Proteins in native lysate of human MV4-11 acute myeloid leukemia cells expressing HA-tagged cereblon, DMSO vehicle (rows 1–334 of 4345)

MV4-11 is a human acute myeloid leukemia cell line grown in suspension. These cells were engineered to overexpress HA-tagged cereblon, the ubiquitin ligase substrate receptor that AURORA A-targeting PROTACs such as JB301 recruit to degrade the kinase. The cells received only the DMSO vehicle for 6 h and were lysed under native conditions. This is the input lysate that was later separated on sucrose gradients to study AURORA A-containing complexes.

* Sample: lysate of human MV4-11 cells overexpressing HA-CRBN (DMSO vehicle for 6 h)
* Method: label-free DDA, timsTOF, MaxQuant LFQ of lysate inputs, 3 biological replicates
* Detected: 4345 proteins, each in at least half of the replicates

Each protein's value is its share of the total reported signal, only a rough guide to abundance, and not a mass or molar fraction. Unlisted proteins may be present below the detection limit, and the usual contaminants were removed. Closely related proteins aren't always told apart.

gene_name	protein_id	description	share (%)
ACTG1	P63261	Actin, cytoplasmic 2	1.4
GAPDH	P04406	Glyceraldehyde-3-phosphate dehydrogenase	1.3
EEF1A1/EEF1A1P5	P68104	Elongation factor 1-alpha 1	1.1
HSPA8	P11142	Heat shock cognate 71 kDa protein	0.73
ENO1	P06733	Alpha-enolase	0.7
PPIA	P62937	Peptidyl-prolyl cis-trans isomerase A	0.67
TUBA1B	P68363	Tubulin alpha-1B chain	0.67
HSP90AB1	P08238	Heat shock protein HSP 90-beta	0.55
TUBB	P07437	Tubulin beta chain	0.53
TUBB4B	P68371	Tubulin beta-4B chain	0.51
PFN1	P07737	Profilin-1	0.48
EEF2	P13639	Elongation factor 2	0.47
NME2	P22392	Nucleoside diphosphate kinase B	0.43
ALDOA	P04075	Fructose-bisphosphate aldolase A	0.42
CFL1	P23528	Cofilin-1	0.4
PRDX1	Q06830	Peroxiredoxin-1	0.39
LDHA	P00338	L-lactate dehydrogenase A chain	0.39
HNRNPA1	P09651	Heterogeneous nuclear ribonucleoprotein A1	0.38
NPM1	P06748	Nucleophosmin	0.36
CALR	P27797	Calreticulin	0.36
TPI1	P60174	Triosephosphate isomerase	0.36
LDHB	P07195	L-lactate dehydrogenase B chain	0.35
HSP90AA1	P07900	Heat shock protein HSP 90-alpha	0.35
NCL	P19338	Nucleolin	0.33
ARHGDIB	P52566	Rho GDP-dissociation inhibitor 2	0.33
ATP5F1B	P06576	ATP synthase F(1) complex subunit beta, mitochondrial	0.33
EIF4A3	P38919	Eukaryotic initiation factor 4A-III	0.32
HSPD1	P10809	60 kDa heat shock protein, mitochondrial	0.32
P4HB	P07237	Protein disulfide-isomerase	0.3
H4C1	P62805	Histone H4	0.3
HNRNPA2B1	P22626	Heterogeneous nuclear ribonucleoproteins A2/B1	0.3
MSN	P26038	Moesin	0.3
EIF5A/EIF5AL1	P63241	Eukaryotic translation initiation factor 5A-1	0.29
SET	Q01105	Protein SET	0.29
PGK1	P00558	Phosphoglycerate kinase 1	0.28
C1QBP	Q07021	Complement component 1 Q subcomponent-binding protein, mitochondrial	0.27
PGAM1	P18669	Phosphoglycerate mutase 1	0.27
HSPE1	P61604	10 kDa heat shock protein, mitochondrial	0.27
HNRNPK	P61978	Heterogeneous nuclear ribonucleoprotein K	0.26
RPSA	P08865	Small ribosomal subunit protein uS2	0.26
RPLP1	P05386	Large ribosomal subunit protein P1	0.26
PKM	P14618	Pyruvate kinase PKM	0.26
ARHGDIA	P52565	Rho GDP-dissociation inhibitor 1	0.25
HNRNPU	Q00839	Heterogeneous nuclear ribonucleoprotein U	0.24
SOD1	P00441	Superoxide dismutase [Cu-Zn]	0.24
HMGB1/HMGB1P1	P09429	High mobility group protein B1	0.24
RAN	P62826	GTP-binding nuclear protein Ran	0.23
RPS27A/UBB/UBC	P62979	Ubiquitin-ribosomal protein eS31 fusion protein	0.22
HNRNPH1	P31943	Heterogeneous nuclear ribonucleoprotein H	0.22
H2BC26/H2BC21/H2BC3/…	Q8N257	Histone H2B type 3-B	0.22
TUBB8/TUBB8B	Q3ZCM7	Tubulin beta-8 chain	0.22
RPL5	P46777	Large ribosomal subunit protein uL18	0.22
EIF4A1	P60842	Eukaryotic initiation factor 4A-I	0.22
RPS12	P25398	Small ribosomal subunit protein eS12	0.22
RPLP2	P05387	Large ribosomal subunit protein P2	0.22
NME1	P15531	Nucleoside diphosphate kinase A	0.21
RPL7	P18124	Large ribosomal subunit protein uL30	0.21
RPS11	P62280	Small ribosomal subunit protein uS17	0.21
RACK1	P63244	Small ribosomal subunit protein RACK1	0.21
ALYREF	Q86V81	THO complex subunit 4	0.21
YWHAZ	P63104	14-3-3 protein zeta/delta	0.21
PTGES3	Q15185	Prostaglandin E synthase 3	0.21
YWHAE	P62258	14-3-3 protein epsilon	0.2
HNRNPC	P07910	Heterogeneous nuclear ribonucleoproteins C1/C2	0.2
HNRNPD	Q14103	Heterogeneous nuclear ribonucleoprotein D0	0.2
YBX1	P67809	Y-box-binding protein 1	0.2
GSTP1	P09211	Glutathione S-transferase P	0.2
RPS8	P62241	Small ribosomal subunit protein eS8	0.2
RPS3	P23396	Small ribosomal subunit protein uS3	0.2
RPS2	P15880	Small ribosomal subunit protein uS5	0.2
LGALS1	P09382	Galectin-1	0.2
CORO1A	P31146	Coronin-1A	0.19
RPL10A	P62906	Large ribosomal subunit protein uL1	0.19
ATP5F1A	P25705	ATP synthase F(1) complex subunit alpha, mitochondrial	0.19
RPLP0	P05388	Large ribosomal subunit protein uL10	0.19
HSPB1	P04792	Heat shock protein beta-1	0.19
CLIC1	O00299	Chloride intracellular channel protein 1	0.19
RPS10	P46783	Small ribosomal subunit protein eS10	0.19
RPL32	P62910	Large ribosomal subunit protein eL32	0.19
HSPA5	P11021	Endoplasmic reticulum chaperone BiP	0.19
RPL11	P62913	Large ribosomal subunit protein uL5	0.19
TPT1	P13693	Translationally-controlled tumor protein	0.19
RPS9	P46781	Small ribosomal subunit protein uS4	0.19
RPS28	P62857	Small ribosomal subunit protein eS28	0.18
ANP32A	P39687	Acidic leucine-rich nuclear phosphoprotein 32 family member A	0.18
RPL6	Q02878	Large ribosomal subunit protein eL6	0.18
RPL12	P30050	Large ribosomal subunit protein uL11	0.18
GPI	P06744	Glucose-6-phosphate isomerase	0.18
RPL23	P62829	Large ribosomal subunit protein uL14	0.18
RPS7	P62081	Small ribosomal subunit protein eS7	0.18
SFPQ	P23246	Splicing factor, proline- and glutamine-rich	0.18
TAGLN2	P37802	Transgelin-2	0.18
RPS21	P63220	Small ribosomal subunit protein eS21	0.18
RPL21	P46778	Large ribosomal subunit protein eL21	0.17
RPS16	P62249	Small ribosomal subunit protein uS9	0.17
RPS15	P62841	Small ribosomal subunit protein uS19	0.17
SERBP1	Q8NC51	SERPINE1 mRNA-binding protein 1	0.17
EEF1B2	P24534	Elongation factor 1-beta	0.17
RPL18	Q07020	Large ribosomal subunit protein eL18	0.17
PCNA	P12004	Proliferating cell nuclear antigen	0.17
ARF1	P84077	ADP-ribosylation factor 1	0.17
RPL17	P18621	Large ribosomal subunit protein uL22	0.16
MIF	P14174	Macrophage migration inhibitory factor	0.16
SNRPD1	P62314	Small nuclear ribonucleoprotein Sm D1	0.16
RPL30	P62888	Large ribosomal subunit protein eL30	0.16
CANX	P27824	Calnexin	0.16
LCP1	P13796	Plastin-2	0.16
PCBP1	Q15365	Poly(rC)-binding protein 1	0.16
DDX39B	Q13838	Spliceosome RNA helicase DDX39B	0.16
RPL4	P36578	Large ribosomal subunit protein uL4	0.15
RPS26/RPS26P11	P62854	Small ribosomal subunit protein eS26	0.15
NACA	E9PAV3	Nascent polypeptide-associated complex subunit alpha, muscle-specific form	0.15
RPL3	P39023	Large ribosomal subunit protein uL3	0.15
PTBP1	P26599	Polypyrimidine tract-binding protein 1	0.15
YWHAB	P31946	14-3-3 protein beta/alpha	0.15
RPL27	P61353	Large ribosomal subunit protein eL27	0.15
EEF1D	P29692	Elongation factor 1-delta	0.15
RPL9	P32969	Large ribosomal subunit protein uL6	0.15
DUT	P33316	Deoxyuridine 5'-triphosphate nucleotidohydrolase, mitochondrial	0.15
MDH2	P40926	Malate dehydrogenase, mitochondrial	0.15
SUB1	P53999	Activated RNA polymerase II transcriptional coactivator p15	0.15
EEF1G	P26641	Elongation factor 1-gamma	0.15
RPL7A	P62424	Large ribosomal subunit protein eL8	0.15
TKT	P29401	Transketolase	0.15
HSPH1	Q92598	Heat shock protein 105 kDa	0.14
RPL14	P50914	Large ribosomal subunit protein eL14	0.14
RPS18	P62269	Small ribosomal subunit protein uS13	0.14
RPL19	P84098	Large ribosomal subunit protein eL19	0.14
RPS24	P62847	Small ribosomal subunit protein eS24	0.14
PPIB	P23284	Peptidyl-prolyl cis-trans isomerase B	0.14
PARK7	Q99497	Parkinson disease protein 7	0.14
FUS	P35637	RNA-binding protein FUS	0.14
RPL10	P27635	Large ribosomal subunit protein uL16	0.14
PCBP2	Q15366	Poly(rC)-binding protein 2	0.14
TPM3	P06753	Tropomyosin alpha-3 chain	0.14
RPL27A	P46776	Large ribosomal subunit protein uL15	0.14
RPS14	P62263	Small ribosomal subunit protein uS11	0.14
RPL8	P62917	Large ribosomal subunit protein uL2	0.13
RPS3A	P61247	Small ribosomal subunit protein eS1	0.13
RPL37A	P61513	Large ribosomal subunit protein eL43	0.13
RPS19	P39019	Small ribosomal subunit protein eS19	0.13
LMNA	P02545	Prelamin-A/C	0.13
MYL6	P60660	Myosin light polypeptide 6	0.13
STIP1	P31948	Stress-induced-phosphoprotein 1	0.13
SH3BGRL3	Q9H299	SH3 domain-binding glutamic acid-rich-like protein 3	0.13
PABPC1	P11940	Polyadenylate-binding protein 1	0.13
HNRNPM	P52272	Heterogeneous nuclear ribonucleoprotein M	0.13
RPS17	P08708	Small ribosomal subunit protein eS17	0.13
CCT2	P78371	T-complex protein 1 subunit beta	0.13
ERP29	P30040	Endoplasmic reticulum resident protein 29	0.13
RPS5	P46782	Small ribosomal subunit protein uS7	0.13
PRDX6	P30041	Peroxiredoxin-6	0.13
TPM4	P67936	Tropomyosin alpha-4 chain	0.12
CACYBP	Q9HB71	Calcyclin-binding protein	0.12
PRDX3	P30048	Thioredoxin-dependent peroxide reductase, mitochondrial	0.12
STMN1	P16949	Stathmin	0.12
RPS6	P62753	Small ribosomal subunit protein eS6	0.12
PYCARD	Q9ULZ3	Apoptosis-associated speck-like protein containing a CARD	0.12
RPS4X	P62701	Small ribosomal subunit protein eS4, X isoform	0.12
RPS27	P42677	Small ribosomal subunit protein eS27	0.12
SLC25A6	P12236	ADP/ATP translocase 3	0.12
CAT	P04040	Catalase	0.12
LRRC59	Q96AG4	Leucine-rich repeat-containing protein 59	0.12
MYDGF	Q969H8	Myeloid-derived growth factor	0.12
RPL23A	P62750	Large ribosomal subunit protein uL23	0.12
RPL22	P35268	Large ribosomal subunit protein eL22	0.12
MDH1	P40925	Malate dehydrogenase, cytoplasmic	0.12
RPS25	P62851	Small ribosomal subunit protein eS25	0.12
BTF3	P20290	Transcription factor BTF3	0.12
RHOA	P61586	Transforming protein RhoA	0.12
RPL13	P26373	Large ribosomal subunit protein eL13	0.12
HNRNPF	P52597	Heterogeneous nuclear ribonucleoprotein F	0.12
SRSF7	Q16629	Serine/arginine-rich splicing factor 7	0.12
GDI2	P50395	Rab GDP dissociation inhibitor beta	0.12
H3C1/H3-4/H3-5	P68431	Histone H3.1	0.12
SNRPF	P62306	Small nuclear ribonucleoprotein F	0.12
NAP1L4	Q99733	Nucleosome assembly protein 1-like 4	0.12
NONO	Q15233	Non-POU domain-containing octamer-binding protein	0.12
NEDD8	Q15843	Ubiquitin-like protein NEDD8	0.12
HSPA9	P38646	Stress-70 protein, mitochondrial	0.12
TALDO1	P37837	Transaldolase	0.12
VIM	P08670	Vimentin	0.12
RAB1A	P62820	Ras-related protein Rab-1A	0.11
SUMO2	P61956	Small ubiquitin-related modifier 2	0.11
HNRNPA3	P51991	Heterogeneous nuclear ribonucleoprotein A3	0.11
CALM3/CALM2/CALM1	P0DP25	Calmodulin-3	0.11
ENKUR	Q8TC29	Enkurin	0.11
SRSF1	Q07955	Serine/arginine-rich splicing factor 1	0.11
CCT4	P50991	T-complex protein 1 subunit delta	0.11
PHB2	Q99623	Prohibitin-2	0.11
FABP5	Q01469	Fatty acid-binding protein 5	0.11
CCT8	P50990	T-complex protein 1 subunit theta	0.11
PA2G4	Q9UQ80	Proliferation-associated protein 2G4	0.11
RPS13	P62277	Small ribosomal subunit protein uS15	0.11
RPL26	P61254	Large ribosomal subunit protein uL24	0.11
RPL15	P61313	Large ribosomal subunit protein eL15	0.11
PDIA3	P30101	Protein disulfide-isomerase A3	0.1
RPS15A	P62244	Small ribosomal subunit protein uS8	0.1
RPL38	P63173	Large ribosomal subunit protein eL38	0.1
XRCC6	P12956	X-ray repair cross-complementing protein 6	0.1
TRIM28	Q13263	Transcription intermediary factor 1-beta	0.1
H2AC14/H2AC12/H2AJ/…	Q99878	Histone H2A type 1-J	0.1
SNRPE	P62304	Small nuclear ribonucleoprotein E	0.1
HSP90B1	P14625	Endoplasmin	0.1
MTPN	P58546	Myotrophin	0.1
CCT7	Q99832	T-complex protein 1 subunit eta	0.1
RPS20	P60866	Small ribosomal subunit protein uS10	0.1
CCT3	P49368	T-complex protein 1 subunit gamma	0.1
COX5A	P20674	Cytochrome c oxidase subunit 5A, mitochondrial	0.099
B2M	P61769	Beta-2-microglobulin	0.099
ST13/ST13P5	P50502	Hsc70-interacting protein	0.098
RBMX	P38159	RNA-binding motif protein, X chromosome	0.098
KIF11	P52732	Kinesin-like protein KIF11	0.097
CHI3L1	P36222	Chitinase-3-like protein 1	0.096
SRSF2	Q01130	Serine/arginine-rich splicing factor 2	0.095
SLC25A3	Q00325	Solute carrier family 25 member 3	0.095
YWHAG	P61981	14-3-3 protein gamma	0.095
NASP	P49321	Nuclear autoantigenic sperm protein	0.095
PRTN3	P24158	Myeloblastin	0.095
RPN2	P04844	Dolichyl-diphosphooligosaccharide--protein glycosyltransferase subunit 2	0.094
RPL31	P62899	Large ribosomal subunit protein eL31	0.094
SRSF3	P84103	Serine/arginine-rich splicing factor 3	0.094
CBX3	Q13185	Chromobox protein homolog 3	0.094
KPNB1	Q14974	Importin subunit beta-1	0.093
HNRNPAB	Q99729	Heterogeneous nuclear ribonucleoprotein A/B	0.093
ILF3	Q12906	Interleukin enhancer-binding factor 3	0.093
HDGF	P51858	Hepatoma-derived growth factor	0.092
PEBP1	P30086	Phosphatidylethanolamine-binding protein 1	0.091
CAPRIN1	Q14444	Caprin-1	0.091
NAP1L1	P55209	Nucleosome assembly protein 1-like 1	0.091
RPL13A	P40429	Large ribosomal subunit protein uL13	0.091
PNP	P00491	Purine nucleoside phosphorylase	0.091
CCT6A	P40227	T-complex protein 1 subunit zeta	0.089
LMNB1	P20700	Lamin-B1	0.089
ACTN4	O43707	Alpha-actinin-4	0.088
RANBP1	P43487	Ran-specific GTPase-activating protein	0.088
FKBP4	Q02790	Peptidyl-prolyl cis-trans isomerase FKBP4	0.087
ATP5PD	O75947	ATP synthase peripheral stalk subunit d, mitochondrial	0.087
PDIA6	Q15084	Protein disulfide-isomerase A6	0.087
CDK1	P06493	Cyclin-dependent kinase 1	0.086
AHCY	P23526	Adenosylhomocysteinase	0.086
HNRNPL	P14866	Heterogeneous nuclear ribonucleoprotein L	0.086
SYNCRIP	O60506	Heterogeneous nuclear ribonucleoprotein Q	0.085
RAB7A	P51149	Ras-related protein Rab-7a	0.085
SNRPD3	P62318	Small nuclear ribonucleoprotein Sm D3	0.085
CCT5	P48643	T-complex protein 1 subunit epsilon	0.085
PRDX2	P32119	Peroxiredoxin-2	0.084
AK2	P54819	Adenylate kinase 2, mitochondrial	0.084
SLC25A5	P05141	ADP/ATP translocase 2	0.084
RAC1	P63000	Ras-related C3 botulinum toxin substrate 1	0.084
TUFM	P49411	Elongation factor Tu, mitochondrial	0.083
IDH2	P48735	Isocitrate dehydrogenase [NADP], mitochondrial	0.083
HCLS1	P14317	Hematopoietic lineage cell-specific protein	0.083
APRT	P07741	Adenine phosphoribosyltransferase	0.083
RPL24	P83731	Large ribosomal subunit protein eL24	0.083
DDX5	P17844	Probable ATP-dependent RNA helicase DDX5	0.082
RBM3	P98179	RNA-binding protein 3	0.082
RPL18A	Q02543	Large ribosomal subunit protein eL20	0.082
TRA2B	P62995	Transformer-2 protein homolog beta	0.081
PREB	Q9HCU5	Guanine nucleotide-exchange factor SEC12	0.081
H2BC13/H2BC14/H2BC15/…	Q99880	Histone H2B type 1-L	0.081
ILF2	Q12905	Interleukin enhancer-binding factor 2	0.081
PHB1	P35232	Prohibitin 1	0.08
PSMB1	P20618	Proteasome subunit beta type-1	0.08
YWHAQ	P27348	14-3-3 protein theta	0.079
ANP32E	Q9BTT0	Acidic leucine-rich nuclear phosphoprotein 32 family member E	0.079
ACTR2	P61160	Actin-related protein 2	0.079
PGD	P52209	6-phosphogluconate dehydrogenase, decarboxylating	0.079
CAPZA1	P52907	F-actin-capping protein subunit alpha-1	0.078
ANXA6	P08133	Annexin A6	0.078
FTL	P02792	Ferritin light chain	0.078
RPL35A	P18077	Large ribosomal subunit protein eL33	0.078
MYH9	P35579	Myosin-9	0.078
RBBP4	Q09028	Histone-binding protein RBBP4	0.078
TUBA1C	Q9BQE3	Tubulin alpha-1C chain	0.078
G3BP1	Q13283	Ras GTPase-activating protein-binding protein 1	0.078
IMPDH2	P12268	Inosine-5'-monophosphate dehydrogenase 2	0.077
KPNA2	P52292	Importin subunit alpha-1	0.077
NUDC	Q9Y266	Nuclear migration protein nudC	0.077
CDC37	Q16543	Hsp90 co-chaperone Cdc37	0.076
HLA-A	P04439	HLA class I histocompatibility antigen, A alpha chain	0.076
PSMB4	P28070	Proteasome subunit beta type-4	0.076
ARPC1B	O15143	Actin-related protein 2/3 complex subunit 1B	0.076
RPL28	P46779	Large ribosomal subunit protein eL28	0.075
RAB6A	P20340	Ras-related protein Rab-6A	0.075
ERH	P84090	Enhancer of rudimentary homolog	0.075
RNH1	P13489	Ribonuclease inhibitor	0.074
SNRPD2	P62316	Small nuclear ribonucleoprotein Sm D2	0.074
GSN	P06396	Gelsolin	0.074
WDR1	O75083	WD repeat-containing protein 1	0.073
ACTR3	P61158	Actin-related protein 3	0.073
TUBA1A	Q71U36	Tubulin alpha-1A chain	0.073
CAP1	Q01518	Adenylyl cyclase-associated protein 1	0.073
SSB	P05455	Lupus La protein	0.072
BSG	P35613	Basigin	0.072
UBE2N	P61088	Ubiquitin-conjugating enzyme E2 N	0.072
CAPG	P40121	Macrophage-capping protein	0.072
VCP	P55072	Transitional endoplasmic reticulum ATPase	0.071
PSMB3	P49720	Proteasome subunit beta type-3	0.071
XRCC5	P13010	X-ray repair cross-complementing protein 5	0.071
HSPA1A/HSPA1B	P0DMV8	Heat shock 70 kDa protein 1A	0.071
CLTC	Q00610	Clathrin heavy chain 1	0.071
ATP5F1D	P30049	ATP synthase F(1) complex subunit delta, mitochondrial	0.071
DPYSL2	Q16555	Dihydropyrimidinase-related protein 2	0.071
MATR3	P43243	Matrin-3	0.07
PPA1	Q15181	Inorganic pyrophosphatase	0.07
ATP5F1C	P36542	ATP synthase F(1) complex subunit gamma, mitochondrial	0.07
NUDT5	Q9UKK9	ADP-sugar pyrophosphatase	0.07
PAK2	Q13177	Serine/threonine-protein kinase PAK 2	0.07
UBA1	P22314	Ubiquitin-like modifier-activating enzyme 1	0.07
SNRPG/SNRPGP15	P62308	Small nuclear ribonucleoprotein G	0.069
BOLA2	Q9H3K6	BolA-like protein 2	0.069
SHMT2	P34897	Serine hydroxymethyltransferase, mitochondrial	0.069
RPN1	P04843	Dolichyl-diphosphooligosaccharide--protein glycosyltransferase subunit 1	0.069
CTSD	P07339	Cathepsin D	0.069
TBCA	O75347	Tubulin-specific chaperone A	0.069
AHSA1	O95433	Activator of 90 kDa heat shock protein ATPase homolog 1	0.069
H1-2	P16403	Histone H1.2	0.069
TCP1	P17987	T-complex protein 1 subunit alpha	0.069
KHSRP	Q92945	Far upstream element-binding protein 2	0.068
NAA10	P41227	N-alpha-acetyltransferase 10	0.068
VDAC1	P21796	Non-selective voltage-gated ion channel VDAC1	0.068
HNRNPA0	Q13151	Heterogeneous nuclear ribonucleoprotein A0	0.067
PTPN6	P29350	Tyrosine-protein phosphatase non-receptor type 6	0.067
DDOST	P39656	Dolichyl-diphosphooligosaccharide--protein glycosyltransferase 48 kDa subunit	0.067
PSMD7	P51665	26S proteasome non-ATPase regulatory subunit 7	0.067
AHNAK	Q09666	Neuroblast differentiation-associated protein AHNAK	0.067
PUF60	Q9UHX1	Poly(U)-binding-splicing factor PUF60	0.066
PRMT1	Q99873	Protein arginine N-methyltransferase 1	0.066
UBE2V2	Q15819	Ubiquitin-conjugating enzyme E2 variant 2	0.065
RNPS1	Q15287	RNA-binding protein with serine-rich domain 1	0.065
ARPC3	O15145	Actin-related protein 2/3 complex subunit 3	0.065
EIF1	P41567	Eukaryotic translation initiation factor 1	0.064
EIF1AX	P47813	Eukaryotic translation initiation factor 1A, X-chromosomal	0.064

Cytoskeletal actin and tubulin, glycolytic enzymes (GAPDH, ENO1, ALDOA, LDHA), chaperones of the HSP70 and HSP90 families, and translation elongation factors lead the list, as expected for a proliferating cell line. Rho GDP-dissociation inhibitor 2 (ARHGDIB), which is mainly expressed in blood cells, ranks high and fits the hematopoietic origin of the line. Because the lysate was made under native conditions, proteins that resist gentle extraction may be under-represented.